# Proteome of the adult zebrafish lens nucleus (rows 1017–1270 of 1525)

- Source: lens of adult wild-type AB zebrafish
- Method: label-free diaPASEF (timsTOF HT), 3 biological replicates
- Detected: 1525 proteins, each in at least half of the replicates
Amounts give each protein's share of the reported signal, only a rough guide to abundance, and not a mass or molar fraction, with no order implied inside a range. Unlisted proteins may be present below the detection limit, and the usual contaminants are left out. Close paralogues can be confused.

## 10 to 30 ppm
- aars1, Alanine--tRNA ligase [Q1LVL3]
- abce1, ATP-binding cassette sub-family E member 1 [Q6TNW3]
- aclya, ATP-citrate synthase [Q6DG67]
- actn1, Alpha-actinin-1 [A0A8M2B3U1]
- actr10, Actin-related protein 10 [Q7ZVU0]
- ada, Adenosine deaminase [Q6DG22]
- adap2, Arf-GAP with dual PH domain-containing protein 2 isoform X1 [A0A8M9Q881]
- adi1, Acireductone dioxygenase [Q6PBX5]
- ago2, Protein argonaute-2 [A0A8M3AKD0]
- akt2, non-specific serine/threonine protein kinase [Q8UUX0]
- aldh16a1, Aldehyde dehydrogenase 16 family, member A1 [F1QGP1]
- aldh2.2, Aldehyde dehydrogenase, mitochondrial [Q6TH48]
- ap1b1, AP complex subunit beta [A0A8M3AZG4]
- ap1m1, AP-1 complex subunit mu-1 [A0A0R4IRS1]
- ap3b1a, AP-3 complex subunit beta [A0A8M9PQW2]
- arcn1b, Coatomer subunit delta [Q7ZU89]
- arhgdia, Rho GDP-dissociation inhibitor 1 [Q802W6]
- arl2, ADP-ribosylation factor-like protein 2 [Q5XJ51]
- armc6, Armadillo repeat-containing protein 6 [A0A8M3AQJ2]
- atp5l, ATP synthase subunit [Q6P6E0]
- atp5mf, ATP synthase subunit f, mitochondrial [F6P873]
- atp6v1d, V-type proton ATPase subunit D [Q7ZVX8]
- atp6v1h, V-type proton ATPase subunit H [B0R0V8]
- atp8a2, Phospholipid-transporting ATPase [A0A8M9PQZ5]
- bag6, BCL2-associated athanogene 6 [Q7SZF4]
- bcap31, Endoplasmic reticulum transmembrane protein [Q7ZUJ4]
- bccip, Protein BCCIP homolog [Q5BJJ7]
- birc7, Baculoviral IAP repeat containing 7 isoform X1 [A0A8M2B8S5]
- bloc1s4, Biogenesis of lysosomal organelles complex-1, subunit 4, cappuccino [Q6DBS6]
- blvra, Biliverdin reductase A [Q08CI5]
- cap2, Adenylyl cyclase-associated protein [A0A0R4IXA9]
- capn1, Calpain-1 catalytic subunit [Q7ZUR1]
- cd81a, Tetraspanin [Q6PFU1]
- cdv3, Protein CDV3 homolog [Q7T370]
- chmp3, Charged multivesicular body protein 3 [Q6NY88]
- cirbpb, Cold-inducible RNA-binding protein isoform 1 [A0A8M1N8U3]
- cops2, COP9 signalosome complex subunit 2 [Q6IQT4]
- cops3, COP9 signalosome complex subunit 3 [Q6P2U9]
- cops4, COP9 signalosome complex subunit 4 [Q6P0H6]
- cops5, COP9 signalosome complex subunit 5 [Q6PC30]
- cops6, COP9 signalosome complex subunit 6 [Q567F8]
- cops8, COP9 signalosome complex subunit 8 [Q7ZUZ0]
- copz2, Coatomer subunit zeta [Q6DKF5]
- cox4i1, Cytochrome c oxidase subunit 4 [Q6TNV0]
- ctnnd2b, Catenin delta-2 isoform X1 [A0A8M3B7R3]
- ctps1, CTP synthase 1 [Q6PEI7]
- cul1a, Cullin 1a [Q6NYS3]
- cul2, Cullin-2 [A0A8M9P612]
- cyb5r3, NADH-cytochrome b5 reductase [Q6NYE6]
- ddah2, Dimethylarginine dimethylaminohydrolase 2 [A5PN62]
- ddost, Dolichyl-diphosphooligosaccharide--protein glycosyltransferase 48 kDa subunit [Q6NYS8]
- ddx39b, Spliceosome RNA helicase DDX39B [Q7SXU7]
- denr, Density-regulated protein [Q6DH65]
- dhrs11b.1, Dehydrogenase/reductase (SDR family) member 11b [F1R5X7]
- dlg3, Disks large homolog 3 isoform X1 [A0A8M9QL03]
- dnaja, DnaJ homolog subfamily A member 1 [A0A8M9PNG1]
- dnajb2, DnaJ homolog subfamily B member 2 [Q08BM3]
- dock1, Dedicator of cytokinesis 1 [A8E1V6]
- dph5, diphthine methyl ester synthase [A0A0R4IU56]
- dpysl3, Dihydropyrimidinase-related protein 3 [Q52PJ5]
- dpysl4, Dihydropyrimidinase-related protein 4 isoform X1 [A0A8M9Q8F2]
- dsc2l, Desmocollin 2-like protein [F1QSQ0]
- dysf, Dysferlin isoform X1 [A0A8M9QH25]
- eef1e1, Eukaryotic translation elongation factor 1 epsilon-1 [F1QVE4]
- ehd1a, EH-domain containing 1a isoform X1 [Q6NY81]
- ehd1b, EH domain-containing protein 1 [Q66HW2]
- eif2a, Eukaryotic translation initiation factor 2A [Q4QRJ7]
- eif2b3, Translation initiation factor eIF2B subunit gamma [Q7ZTY5]
- eif2b5, Translation initiation factor eIF2B subunit epsilon [A8WG65]
- eif4eb, Eukaryotic translation initiation factor 4E [Q5RKQ5]
- enoph1, Enolase-phosphatase E1 [Q6GMI7]
- epha2b, receptor protein-tyrosine kinase [E7F533]
- ephx2, Bifunctional epoxide hydrolase 2 [Q5PRC6]
- epn1a, Epsin 1 [A0A0R4IUB6]
- erp44, Endoplasmic reticulum protein 44 [Q6P3G9]
- ezrb, Ezrin [Q5TZG5]
- fbxl16, F-box and leucine-rich repeat protein 16 [I3ITN3]
- fhit, Bis(5'-adenosyl)-triphosphatase [Q6PBZ7]
- fkbp1b, peptidylprolyl isomerase [Q6PBJ1]
- fnta, Protein farnesyltransferase/geranylgeranyltransferase type-1 subunit alpha [A1L1V1]
- gart, Trifunctional purine biosynthetic protein adenosine-3 [Q9I9E6]
- gatd3, Glutamine amidotransferase-like class 1 domain-containing protein 3, mitochondrial [F1QCN0]
- gcat, 2-amino-3-ketobutyrate coenzyme A ligase, mitochondrial [F6P2R4]
- gfus.1, GDP-L-fucose synthase [Q5SPD5]
- glod4, Glyoxalase domain containing 4 [Q66I87]
- glrx3, Glutaredoxin 3 [Q5XJ54]
- gmppaa, Mannose-1-phosphate guanylyltransferase regulatory subunit alpha-A [Q6GMK8]
- gnmt, Glycine N-methyltransferase [Q6P607]
- gps1, COP9 signalosome complex subunit 1 isoform X1 [A0A8M9Q1J0]
- gsto1, Glutathione S-transferase omega [Q6DHK5]
- hars, Histidine--tRNA ligase [E9QI36]
- hebp2, Heme-binding protein 2 [Q7ZVA9]
- hectd3, E3 ubiquitin-protein ligase HECTD3 [F1QF19]
- herc4, HECT and RLD domain-containing E3 ubiquitin protein ligase 4 [E7F700]
- hmgb1a, High mobility group box 1a [Q6NX86]
- hnrnpa1a, Heterogeneous nuclear ribonucleoprotein A1 isoform X1 [A0A8M9QCY6]
- hnrnpabb, Heterogeneous nuclear ribonucleoprotein A/B [Q6NYA1]
- hnrnpl, Heterogeneous nuclear ribonucleoprotein L [Q7ZW09]
- hnrnpr, Heterogeneous nuclear ribonucleoprotein R [Q7SZC9]
- hnrnpul1, Heterogeneous nuclear ribonucleoprotein U-like protein 1 isoform X1 [A0A8M1RF06]
- hp1bp3, Heterochromatin protein 1-binding protein 3 [A0A8M2BGP7]
- hsp90b1, Endoplasmin [Q7T3L3]
- iars1, isoleucine--tRNA ligase [A0A8N7UZX0]
- ilvbl, 2-hydroxyacyl-CoA lyase 2 [Q6NV04]
- ipo9, Importin-9 [Q6PCR2]
- iqgap1, IQGAP1 protein [A0A0F7C9F3]
- larp1b, La-related protein 1B isoform X1 [A0A8M2B4Y8]
- lasp1, LIM and SH3 domain protein 1 [Q6NYJ1]
- lbr, Delta(14)-sterol reductase LBR [A0A8M9PP65]
- LOC101884821, Desmoplakin-like [A0A8M2BL32]
- LOC101886021, NACHT, LRR and PYD domains-containing protein 12-like [A0A8M6Z000]
- LOC556987, Gap junction delta-2 protein-like [A0A8M3B172]
- lpcat1, Lysophosphatidylcholine acyltransferase 1 [Q1LWG4]
- lrrc1, Leucine-rich repeat-containing protein 1 [Q5BL36]
- macrod2, O-acetyl-ADP-ribose deacetylase MACROD2 isoform X1 [A0A8M6Z9J2]
- magi2a, Membrane-associated guanylate kinase, WW and PDZ domain-containing 2a [F1Q897]
- map2k6, Dual specificity mitogen-activated protein kinase kinase 6 [Q9DGE0]
- map4k4, non-specific serine/threonine protein kinase [A0A8M9QFN8]
- mars1, Methionine--tRNA ligase, cytoplasmic [Q6TEM5]
- mdkb, Midkine [Q9DDG2]
- metap2b, Methionine aminopeptidase 2 [Q7SXK1]
- mindy3, Ubiquitin carboxyl-terminal hydrolase MINDY-3 [A0AUR5]
- mri1, Methylthioribose-1-phosphate isomerase [A9JRE2]
- mtpn, Myotrophin [Q7T2B9]
- mvd, Diphosphomevalonate decarboxylase [Q5U403]
- myzap, Myocardial zonula adherens protein [A0A8M9Q8W7]
- naa15a, N-alpha-acetyltransferase 15, NatA auxiliary subunit [F1QE25]
- naa40, N-alpha-acetyltransferase 40 [Q568K5]
- naa50, N-alpha-acetyltransferase 50 [Q6DBY2]
- nae1, NEDD8-activating enzyme E1 regulatory subunit [Q7SXP2]
- ncalda, Neurocalcin-delta A [A9JTH1]
- ncl, Nucleolin [F1R6L6]
- ncstn, Nicastrin [Q5XLR3]
- negr1, Neuronal growth regulator 1 [A0A8M3B3I9]
- nek7, NEK6-subfamily protein kinase [Q6DEH7]
- nqo1, NAD(P)H dehydrogenase [quinone] 1 isoform 1 [A0A2R8PW65]
- nt5c2b, Cytosolic purine 5'-nucleotidase [A0A8M9PH62]
- nudt12, NAD-capped RNA hydrolase NUDT12 [A0A8M9Q9P3]
- osbp2b, Oxysterol-binding protein [A0A8M9Q8S0]
- pdcd6ip, Programmed cell death 6-interacting protein isoform X1 [A0A8M2B6D5]
- pdia4, Protein disulfide-isomerase A4 [Q1ECX9]
- pdia7, Protein disulfide-isomerase [Q6NXB9]
- pepd, Xaa-Pro dipeptidase [Q7SXT5]
- pgp, Glycerol-3-phosphate phosphatase [F1QGU0]
- phb2a, Prohibitin [Q6PC13]
- pld7, Phospholipase D family, member 7 [E9QJQ5]
- pmm2, Phosphomannomutase [Q7ZTZ3]
- pmt, phosphoethanolamine N-methyltransferase [A0A8M9QB56]
- pnp5b, Purine nucleoside phosphorylase [Q66ID4]
- pon2, Paraoxonase [Q6NXA5]
- ppl, Periplakin [A0A0R4IAS2]
- ppp6c, Serine/threonine-protein phosphatase [Q7ZUS7]
- prkaa1, Acetyl-CoA carboxylase kinase [A5WUM0]
- prkaa2, 5'-AMP-activated protein kinase catalytic subunit alpha-2 [E7F9C4]
- prkag1, 5'-AMP-activated protein kinase subunit gamma-1 [Q6PCS7]
- psma6a, Proteasome subunit alpha type [Q7SXN6]
- psmd9, 26S proteasome non-ATPase regulatory subunit 9 [F1R7L1]
- psme4b, Proteasome activator complex subunit 4B [F1R2X6]
- ptgr2, Prostaglandin reductase 2 [A0A8M1P4D1]
- ptk2ab, non-specific protein-tyrosine kinase [A0A8M9P7Q1]
- ptpra, Receptor-type tyrosine-protein phosphatase alpha [F1QE38]
- pygb, Alpha-1,4 glucan phosphorylase [A4IG19]
- rab11ba, RAB11B, member RAS oncogene family, b [Q6DGU2]
- rab14l, Ras-related protein Rab-14 [Q6PE19]
- rab24, RAB24, member RAS oncogene family [Q4KME1]
- rab39ba, RAB39B, member RAS oncogene family [A1A5H9]
- rad23b, UV excision repair protein RAD23 [A0A2R8PYT0]
- ralaa, Rala protein [Q7T383]
- rbm4.3, Uncharacterized protein LOC406277 isoform X1 [A0A8M2BJM8]
- rbm8a, RNA-binding protein 8A [Q5D018]
- rheb, GTP-binding protein Rheb [Q6PC18]
- rimoc1, RAB7A-interacting MON1-CCZ1 complex subunit 1 [A8Y5U1]
- rpl32, 60S ribosomal protein L32 [Q24JV1]
- rpn1, Dolichyl-diphosphooligosaccharide--protein glycosyltransferase subunit 1 [Q8AYB9]
- rtn1a, Reticulon [Q4G5V7]
- rufy3, Protein RUFY3 isoform X1 [A0A8M3ASM9]
- rwdd1, RWD domain-containing 1 [F1Q5G7]
- sacm1la, Phosphatidylinositol-3-phosphatase SAC1-A [A4VCH0]
- scrn2, Secernin-2 [Q5TYS5]
- sdk2a, Protein sidekick-2-like isoform X7 [A0A8M9PJI8]
- sec13, Protein SEC13 homolog [Q7T2E1]
- sec22bb, Vesicle-trafficking protein SEC22b-B [Q7SXP0]
- sec24c, Protein transport protein Sec24C isoform X1 [A0A0R4IAZ9]
- serpina10a, Protein Z-dependent protease inhibitor precursor [A4IG87]
- setd3, Actin-histidine N-methyltransferase [Q7SXS7]
- sh3bgrl2, SH3 domain-binding glutamic acid-rich-like protein 2 [Q6GMK7]
- sh3glb2b, Endophilin-B2 [A0A8M9Q303]
- si:ch1073-205c8.3, NEDD8-conjugating enzyme Ubc12 [A0A0R4IUU4]
- si:ch211-202f3.4, Calpain-1 catalytic subunit-like isoform X1 [E7F0H3]
- si:dkey-19e4.5, peptidyl-tRNA hydrolase [I3ITK3]
- slc25a11, Mitochondrial 2-oxoglutarate/malate carrier protein [Q6IQ89]
- slc25a12, Calcium-binding mitochondrial carrier protein Aralar1 [Q6PFM3]
- slc3a2a, Solute carrier family 3 (Amino acid transporter heavy chain), member 2a [F1QSI9]
- slc7a5, Large neutral amino acids transporter small subunit 1 [A0A0R4IFJ3]
- snap23.1, Synaptosomal-associated protein [A0A8M2B5L7]
- snd1, Staphylococcal nuclease domain-containing protein 1 [Q7ZT42]
- snrpd3, Small nuclear ribonucleoprotein Sm D3 [A0A8M9PQT7]
- snx4, Snx4 protein [Q58EC1]
- soul4, SOUL4 [F2XG13]
- srp14, Signal recognition particle 14 kDa protein [Q4V9I5]
- srp72, Signal recognition particle subunit SRP72 [A0A8M6Z250]
- srsf1b, Serine/arginine-rich splicing factor 1B [Q6NYA0]
- stambpa, STAM-binding protein-like A [Q6TH47]
- stat5b, Signal transducer and activator of transcription [Q68SP2]
- tagln3a, Transgelin-3 [A2BEV4]
- tardbpb, TAR DNA-binding protein 43 [Q802C7]
- tax1bp1b, Tax1-binding protein 1 homolog B [Q6P132]
- tbcb, Tbcb protein [Q803K6]
- tbcd, Tubulin-specific chaperone D [A0A0R4IXD9]
- tmed9, Tmed9 protein [Q561X2]
- tmem30aa, Cell cycle control protein [F1QEI3]
- tnpo3, Transportin-3 [Q7ZW13]
- tollip, Toll-interacting protein [Q7ZV43]
- tpd52l2b, Tumor protein D54 isoform X1 [A0A8M9PWB5]
- trappc6b, Trafficking protein particle complex subunit 6b [F1QMV3]
- tsg101a, Tumor susceptibility gene 101 [Q6IQ70]
- tuba8l2, Tubulin alpha chain [Q6PC95]
- twf1a, Twinfilin-1 [Q6PEI5]
- txndc5, protein disulfide-isomerase [F1R184]
- uba5, Ubiquitin-like modifier-activating enzyme 5 [X1WER2]
- uba6, Si:dkey-82j4.2 [A0A8M9PY01]
- ube2l3a, Ubiquitin-conjugating enzyme E2 L3 [Q6IQK2]
- ugp2a, UTP--glucose-1-phosphate uridylyltransferase [A0A8M2B230]
- urod, Uroporphyrinogen decarboxylase [Q9PTS2]
- usp10, Ubiquitin carboxyl-terminal hydrolase [A0A0R4IVE2]
- usp4, Ubiquitin carboxyl-terminal hydrolase 4 [E7EZD6]
- usp47, Ubiquitin carboxyl-terminal hydrolase 47 [A0A8M9QBK3]
- vps25, Vacuolar protein-sorting-associated protein 25 [Q6NWF4]
- vta1, Vacuolar protein sorting-associated protein VTA1 homolog isoform X1 [A0A2R8RJY3]
- wars, Tryptophan--tRNA ligase, cytoplasmic [Q6PBS3]
- wipi2, WD repeat domain phosphoinositide-interacting protein 2 [A0A8M1P910]
- wu:fb95e10, Mucin-5AC [A0A8N7UTE4]
- yes1, Tyrosine-protein kinase yes [A1A5H8]
- zgc:55558, small monomeric GTPase [Q7ZUL8]
- zmpste24, CAAX prenyl protease [Q802Z1]

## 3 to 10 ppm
- adh5, S-(hydroxymethyl)glutathione dehydrogenase [Q6NXA6]
- alcama, CD166 antigen homolog A [Q90460]
- apex1, DNA repair nuclease APEX1 [A0MTA1]
- asns, Asparagine synthetase [glutamine-hydrolyzing] [A3KQK2]
- bco2a, Carotenoid-cleaving dioxygenase, mitochondrial [F1QU45]
- ddx3xa, RNA helicase [A0A8M9QFI7]
- drg1, Developmentally-regulated GTP-binding protein 1 [Q7T340]
- galm, Aldose 1-epimerase [Q6DHD6]
- immt, MICOS complex subunit MIC60 [Q6PFS4]
- nmt2, Glycylpeptide N-tetradecanoyltransferase 2 [A7YT82]
- pxna, Paxillin [Q6R3L1]
- rragca, Ras-related GTP-binding protein [A0A0R4IZL6]
- sdk1a, Protein sidekick-1 isoform X1 [A0A8M3B8G6]
- skic8, Superkiller complex protein 8 [Q6P5M2]
- sncga, Gamma-synuclein [Q568R9]
- ube2o, (E3-independent) E2 ubiquitin-conjugating enzyme [A0A8M3B1J4]
- ubfd1, Ubiquitin domain-containing protein UBFD1 isoform X1 [A0A8M2BBI1]
- vdac3, Voltage-dependent anion-selective channel protein 3 [A0A8M2BEA2]
- zgc:63587, Uncharacterized protein isoform X1 [A0A8M2BJN0]